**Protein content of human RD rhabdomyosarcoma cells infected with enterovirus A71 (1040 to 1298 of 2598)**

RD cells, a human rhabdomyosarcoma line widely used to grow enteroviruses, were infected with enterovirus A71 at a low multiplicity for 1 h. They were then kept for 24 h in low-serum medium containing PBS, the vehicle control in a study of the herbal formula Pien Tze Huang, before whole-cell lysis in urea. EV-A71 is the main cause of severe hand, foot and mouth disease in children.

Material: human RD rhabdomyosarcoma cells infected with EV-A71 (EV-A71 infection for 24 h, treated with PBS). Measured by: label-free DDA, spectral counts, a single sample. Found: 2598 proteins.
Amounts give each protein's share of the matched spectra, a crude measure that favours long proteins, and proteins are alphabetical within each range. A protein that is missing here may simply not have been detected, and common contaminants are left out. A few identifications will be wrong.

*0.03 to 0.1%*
gene name,accession,description
ARF5,P84085,ADP-ribosylation factor 5
ASPH,Q12797,Aspartyl/asparaginyl beta-hydroxylase
CIAPIN1,Q6FI81,Anamorsin
COPS5,Q92905,COP9 signalosome complex subunit 5
DDX39A,O00148,ATP-dependent RNA helicase DDX39A
DNTTIP2,Q5QJE6,Deoxynucleotidyltransferase terminal-interacting protein 2
EML4,Q9HC35,Echinoderm microtubule-associated protein-like 4
ETFA,P13804,"Electron transfer flavoprotein subunit alpha, mitochondrial"
FBLN1,P23142,Fibulin-1
GNS,P15586,N-acetylglucosamine-6-sulfatase
NUDT21,O43809,Cleavage and polyadenylation specificity factor subunit 5
NUP50,Q9UKX7,Nuclear pore complex protein Nup50
PIR,O00625,Pirin
PSIP1,O75475,PC4 and SFRS1-interacting protein
PSMB1,P20618,Proteasome subunit beta type-1
RCOR1,Q9UKL0,REST corepressor 1
RPAP3,Q9H6T3,RNA polymerase II-associated protein 3
RPL36,Q9Y3U8,Large ribosomal subunit protein eL36
RPL37A,P61513,Large ribosomal subunit protein eL43
SCRN1,Q12765,Secernin-1
SLC25A22,Q9H936,Mitochondrial glutamate carrier 1
SLX9,Q9NSI2,Ribosome biogenesis protein SLX9 homolog
TBCA,O75347,Tubulin-specific chaperone A
TPPP3,Q9BW30,Tubulin polymerization-promoting protein family member 3
U2AF1,Q01081,Splicing factor U2AF 35 kDa subunit
USP39,Q53GS9,Ubiquitin carboxyl-terminal hydrolase 39
VRK1,Q99986,Serine/threonine-protein kinase VRK1

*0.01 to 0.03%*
symbol,accession,protein name
ACO1,P21399,Cytoplasmic aconitate hydratase
ACO2,Q99798,"Aconitate hydratase, mitochondrial"
ACOT1,Q86TX2,Acyl-coenzyme A thioesterase 1
ADAMTS1,Q9UHI8,A disintegrin and metalloproteinase with thrombospondin motifs 1
ADH5,P11766,Alcohol dehydrogenase class-3
ADISSP,Q9GZN8,Adipose-secreted signaling protein
AGK,Q53H12,"Acylglycerol kinase, mitochondrial"
AK4,P27144,"Adenylate kinase 4, mitochondrial"
ALDH9A1,P49189,4-trimethylaminobutyraldehyde dehydrogenase
ANXA7,P20073,Annexin A7
AP1M1,Q9BXS5,AP-1 complex subunit mu-1
APIP,Q96GX9,Methylthioribulose-1-phosphate dehydratase
APP,P05067,Amyloid-beta precursor protein
APRT,P07741,Adenine phosphoribosyltransferase
ARL8B,Q9NVJ2,ADP-ribosylation factor-like protein 8B
ARPC4,P59998,Actin-related protein 2/3 complex subunit 4
ATP1B1,P05026,Sodium/potassium-transporting ATPase subunit beta-1
ATP6V1C1,P21283,V-type proton ATPase subunit C 1
BAG3,O95817,BAG family molecular chaperone regulator 3
BAIAP2,Q9UQB8,BAR/IMD domain-containing adapter protein 2
BCAT1,P54687,"Branched-chain-amino-acid aminotransferase, cytosolic"
BGN,P21810,Biglycan
BLVRB,P30043,Flavin reductase (NADPH)
BTF3,P20290,Transcription factor BTF3
BUD31,P41223,Protein BUD31 homolog
C1QBP,Q07021,"Complement component 1 Q subcomponent-binding protein, mitochondrial"
CAPN2,P17655,Calpain-2 catalytic subunit
CAPZA2,P47755,F-actin-capping protein subunit alpha-2
CARS1,P49589,"Cysteine--tRNA ligase, cytoplasmic"
CCAR1,Q8IX12,Cell division cycle and apoptosis regulator protein 1
CCDC86,Q9H6F5,Coiled-coil domain-containing protein 86
CD44,P16070,CD44 antigen
CDC42,P60953,Cell division control protein 42 homolog
CDK9,P50750,Cyclin-dependent kinase 9
CENPV,Q7Z7K6,Centromere protein V
CHMP2A,O43633,Charged multivesicular body protein 2a
CHMP4B,Q9H444,Charged multivesicular body protein 4b
CKAP5,Q14008,Cytoskeleton-associated protein 5
CLASP1,Q7Z460,CLIP-associating protein 1
COL5A2,P05997,Collagen alpha-2(V) chain
COMT,P21964,Catechol O-methyltransferase
COPS3,Q9UNS2,COP9 signalosome complex subunit 3
COPS4,Q9BT78,COP9 signalosome complex subunit 4
COPS6,Q7L5N1,COP9 signalosome complex subunit 6
CRMP1,Q14194,Dihydropyrimidinase-related protein 1
CSTF3,Q12996,Cleavage stimulation factor subunit 3
CTHRC1,Q96CG8,Collagen triple helix repeat-containing protein 1
CTNNBL1,Q8WYA6,Beta-catenin-like protein 1
CUL2,Q13617,Cullin-2
CYC1,P08574,"Cytochrome c1, heme protein, mitochondrial"
DAZAP1,Q96EP5,DAZ-associated protein 1
DBNL,Q9UJU6,Drebrin-like protein
DCTN1,Q14203,Dynactin subunit 1
DECR1,Q16698,"2,4-dienoyl-CoA reductase [(3E)-enoyl-CoA-producing], mitochondrial"
DENR,O43583,Density-regulated protein
DHFR,P00374,Dihydrofolate reductase
DNAJA3,Q96EY1,"DnaJ homolog subfamily A member 3, mitochondrial"
DNAJB4,Q9UDY4,DnaJ homolog subfamily B member 4
DUT,P33316,"Deoxyuridine 5'-triphosphate nucleotidohydrolase, mitochondrial"
EFHD2,Q96C19,EF-hand domain-containing protein D2
EGFR,P00533,Epidermal growth factor receptor
EIF1AX,P47813,"Eukaryotic translation initiation factor 1A, X-chromosomal"
EIF3K,Q9UBQ5,Eukaryotic translation initiation factor 3 subunit K
EIF4E,P06730,Eukaryotic translation initiation factor 4E
EIF4E2,O60573,Eukaryotic translation initiation factor 4E type 2
ELAC2,Q9BQ52,Zinc phosphodiesterase ELAC protein 2
EMC1,Q8N766,ER membrane protein complex subunit 1
ENAH,Q8N8S7,Protein enabled homolog
ERLIN1,O75477,Erlin-1
EWSR1,Q01844,RNA-binding protein EWS
EXOSC7,Q15024,Exosome complex component RRP42
FHL1,Q13642,Four and a half LIM domains protein 1
FKBP2,P26885,Peptidyl-prolyl cis-trans isomerase FKBP2
FNBP1L,Q5T0N5,Formin-binding protein 1-like
FUBP1,Q96AE4,Far upstream element-binding protein 1
GABARAPL2,P60520,Gamma-aminobutyric acid receptor-associated protein-like 2
GAMT,Q14353,Guanidinoacetate N-methyltransferase
GBF1,Q92538,Golgi-specific brefeldin A-resistance guanine nucleotide exchange factor 1
GDI1,P31150,Rab GDP dissociation inhibitor alpha
GGCT,O75223,Gamma-glutamylcyclotransferase
GLO1,Q04760,Lactoylglutathione lyase
GMPR2,Q9P2T1,GMP reductase 2
GNA11,P29992,Guanine nucleotide-binding protein subunit alpha-11
GNAS,P63092,Guanine nucleotide-binding protein G(s) subunit alpha isoforms short
GPKOW,Q92917,G-patch domain and KOW motifs-containing protein
GPS1,Q13098,COP9 signalosome complex subunit 1
GPX7,Q96SL4,Glutathione peroxidase 7
GRWD1,Q9BQ67,Glutamate-rich WD repeat-containing protein 1
GSTM2,P28161,Glutathione S-transferase Mu 2
GTF3C5,Q9Y5Q8,General transcription factor 3C polypeptide 5
GYG1,P46976,Glycogenin-1
H1-0,P07305,Histone H1.0
HIBCH,Q6NVY1,"3-hydroxyisobutyryl-CoA hydrolase, mitochondrial"
HM13,Q8TCT9,Signal peptide peptidase
HSDL2,Q6YN16,Hydroxysteroid dehydrogenase-like protein 2
IDI1,Q13907,Isopentenyl-diphosphate Delta-isomerase 1
IKBIP,Q70UQ0,Inhibitor of nuclear factor kappa-B kinase-interacting protein
ILKAP,Q9H0C8,Integrin-linked kinase-associated serine/threonine phosphatase 2C
ISG15,P05161,Ubiquitin-like protein ISG15
JSRP1,Q96MG2,Junctional sarcoplasmic reticulum protein 1
LGALS1,P09382,Galectin-1
LIN7C,Q9NUP9,Protein lin-7 homolog C
LRRC40,Q9H9A6,Leucine-rich repeat-containing protein 40
LSM4,Q9Y4Z0,U6 snRNA-associated Sm-like protein LSm4
MAK16,Q9BXY0,Protein MAK16 homolog
MCMBP,Q9BTE3,Mini-chromosome maintenance complex-binding protein
MLEC,Q14165,Malectin
MRPL13,Q9BYD1,Large ribosomal subunit protein uL13m
MRPL17,Q9NRX2,Large ribosomal subunit protein bL17m
MRPL28,Q13084,Large ribosomal subunit protein bL28m
MRPL4,Q9BYD3,Large ribosomal subunit protein uL4m
MRPL45,Q9BRJ2,Large ribosomal subunit protein mL45
MRPL47,Q9HD33,Large ribosomal subunit protein uL29m
MRPS18B,Q9Y676,Small ribosomal subunit protein mS40
MRPS34,P82930,Small ribosomal subunit protein mS34
MRPS7,Q9Y2R9,Small ribosomal subunit protein uS7m
MSTN,O14793,Growth/differentiation factor 8
MTAP,Q13126,S-methyl-5'-thioadenosine phosphorylase
MTCH2,Q9Y6C9,Mitochondrial carrier homolog 2
MYOF,Q9NZM1,Myoferlin
NCSTN,Q92542,Nicastrin
NDUFA9,Q16795,"NADH dehydrogenase [ubiquinone] 1 alpha subcomplex subunit 9, mitochondrial"
NDUFS2,O75306,"NADH dehydrogenase [ubiquinone] iron-sulfur protein 2, mitochondrial"
NELFA,Q9H3P2,Negative elongation factor A
NOP16,Q9Y3C1,Nucleolar protein 16
NRAS,P01111,GTPase NRas
NSDHL,Q15738,"Sterol-4-alpha-carboxylate 3-dehydrogenase, decarboxylating"
NT5C2,P49902,Cytosolic purine 5'-nucleotidase
NUP205,Q92621,Nuclear pore complex protein Nup205
NUP54,Q7Z3B4,Nucleoporin p54
ORC2,Q13416,Origin recognition complex subunit 2
OXCT1,P55809,"Succinyl-CoA:3-ketoacid coenzyme A transferase 1, mitochondrial"
PCDHGC3,Q9UN70,Protocadherin gamma-C3
PCYT1A,P49585,Choline-phosphate cytidylyltransferase A
PDLIM5,Q96HC4,PDZ and LIM domain protein 5
PELP1,Q8IZL8,"Proline-, glutamic acid- and leucine-rich protein 1"
PFDN2,Q9UHV9,Prefoldin subunit 2
PFKL,P17858,"ATP-dependent 6-phosphofructokinase, liver type"
PGLS,O95336,6-phosphogluconolactonase
PIN1,Q13526,Peptidyl-prolyl cis-trans isomerase NIMA-interacting 1
PITPNA,Q00169,Phosphatidylinositol transfer protein alpha isoform
POGLUT1,Q8NBL1,Protein O-glucosyltransferase 1
POLR1C,O15160,DNA-directed RNA polymerases I and III subunit RPAC1
POLR1E,Q9GZS1,DNA-directed RNA polymerase I subunit RPA49
PPAN,Q9NQ55,Suppressor of SWI4 1 homolog
PPIL1,Q9Y3C6,Peptidyl-prolyl cis-trans isomerase-like 1
PPP1R7,Q15435,Protein phosphatase 1 regulatory subunit 7
PRDX3,P30048,"Thioredoxin-dependent peroxide reductase, mitochondrial"
PRDX4,Q13162,Peroxiredoxin-4
PRPF6,O94906,Pre-mRNA-processing factor 6
PRPS1,P60891,Ribose-phosphate pyrophosphokinase 1
PRRC2C,Q9Y520,Protein PRRC2C
PSMD14,O00487,26S proteasome non-ATPase regulatory subunit 14
PTGES3,Q15185,Prostaglandin E synthase 3
PURB,Q96QR8,Transcriptional regulator protein Pur-beta
PYCR1,P32322,"Pyrroline-5-carboxylate reductase 1, mitochondrial"
QPRT,Q15274,Nicotinate-nucleotide pyrophosphorylase [carboxylating]
QSOX2,Q6ZRP7,Sulfhydryl oxidase 2
RAB18,Q9NP72,Ras-related protein Rab-18
RAC1,P63000,Ras-related C3 botulinum toxin substrate 1
RAD23B,P54727,UV excision repair protein RAD23 homolog B
RALB,P11234,Ras-related protein Ral-B
RBM12,Q9NTZ6,RNA-binding protein 12
RBM25,P49756,RNA-binding protein 25
RDH11,Q8TC12,Retinol dehydrogenase 11
RHEB,Q15382,GTP-binding protein Rheb
RNPS1,Q15287,RNA-binding protein with serine-rich domain 1
RPA2,P15927,Replication protein A 32 kDa subunit
RPL30,P62888,Large ribosomal subunit protein eL30
RPL38,P63173,Large ribosomal subunit protein eL38
RPS20,P60866,Small ribosomal subunit protein uS10
RPS27,P42677,Small ribosomal subunit protein eS27
RRP9,O43818,U3 small nucleolar RNA-interacting protein 2
RTRAF,Q9Y224,"RNA transcription, translation and transport factor protein"
SARNP,P82979,SAP domain-containing ribonucleoprotein
SARS2,Q9NP81,"Serine--tRNA ligase, mitochondrial"
SART3,Q15020,"Spliceosome associated factor 3, U4/U6 recycling protein"
SCARB2,Q14108,Lysosome membrane protein 2
SCFD1,Q8WVM8,Sec1 family domain-containing protein 1
SDHB,P21912,"Succinate dehydrogenase [ubiquinone] iron-sulfur subunit, mitochondrial"
SEC11A,P67812,Signal peptidase complex catalytic subunit SEC11A
SEC13,P55735,Protein SEC13 homolog
SEC31A,O94979,Protein transport protein Sec31A
SERPINB6,P35237,Serpin B6
SET,Q01105,Protein SET
SFXN1,Q9H9B4,Sideroflexin-1
SFXN3,Q9BWM7,Sideroflexin-3
SMS,P52788,Spermine synthase
SNRNP40,Q96DI7,U5 small nuclear ribonucleoprotein 40 kDa protein
SNRPA,P09012,U1 small nuclear ribonucleoprotein A
SNRPB2,P08579,U2 small nuclear ribonucleoprotein B''
SNTB1,Q13884,Beta-1-syntrophin
SNU13,P55769,NHP2-like protein 1
SNX2,O60749,Sorting nexin-2
SOD2,P04179,"Superoxide dismutase [Mn], mitochondrial"
SPCS2,Q15005,Signal peptidase complex subunit 2
SRSF10,O75494,Serine/arginine-rich splicing factor 10
SRSF11,Q05519,Serine/arginine-rich splicing factor 11
SRSF3,P84103,Serine/arginine-rich splicing factor 3
SRSF4,Q08170,Serine/arginine-rich splicing factor 4
STT3A,P46977,Dolichyl-diphosphooligosaccharide--protein glycosyltransferase subunit STT3A
STUB1,Q9UNE7,E3 ubiquitin-protein ligase CHIP
SUCLG2,Q96I99,"Succinate--CoA ligase [GDP-forming] subunit beta, mitochondrial"
SUMF2,Q8NBJ7,Inactive C-alpha-formylglycine-generating enzyme 2
TBCB,Q99426,Tubulin-folding cofactor B
TIA1,P31483,Cytotoxic granule associated RNA binding protein TIA1
TIMP3,P35625,Metalloproteinase inhibitor 3
TKFC,Q3LXA3,Triokinase/FMN cyclase
TMED10,P49755,Transmembrane emp24 domain-containing protein 10
TMED7,Q9Y3B3,Transmembrane emp24 domain-containing protein 7
TMX1,Q9H3N1,Thioredoxin-related transmembrane protein 1
TNC,P24821,Tenascin
TPT1,P13693,Translationally-controlled tumor protein
TRIR,Q9BQ61,Telomerase RNA component interacting RNase
TUBB4B,P68371,Tubulin beta-4B chain
TXN,P10599,Thioredoxin
TXNDC5,Q8NBS9,Thioredoxin domain-containing protein 5
UBE2N,P61088,Ubiquitin-conjugating enzyme E2 N
UBLCP1,Q8WVY7,Ubiquitin-like domain-containing CTD phosphatase 1
UBXN1,Q04323,UBX domain-containing protein 1
UFD1,Q92890,Ubiquitin recognition factor in ER-associated degradation protein 1
UFL1,O94874,E3 UFM1-protein ligase 1
UGGT1,Q9NYU2,UDP-glucose:glycoprotein glucosyltransferase 1
UGP2,Q16851,UTP--glucose-1-phosphate uridylyltransferase
UMPS,P11172,Uridine 5'-monophosphate synthase
UQCRFS1,P47985,"Cytochrome b-c1 complex subunit Rieske, mitochondrial"
UTP18,Q9Y5J1,U3 small nucleolar RNA-associated protein 18 homolog
WDR18,Q9BV38,WD repeat-containing protein 18
XPNPEP1,Q9NQW7,Xaa-Pro aminopeptidase 1
XRCC1,P18887,DNA repair protein XRCC1
YTHDC1,Q96MU7,YTH domain-containing protein 1
ZCCHC3,Q9NUD5,Zinc finger CCHC domain-containing protein 3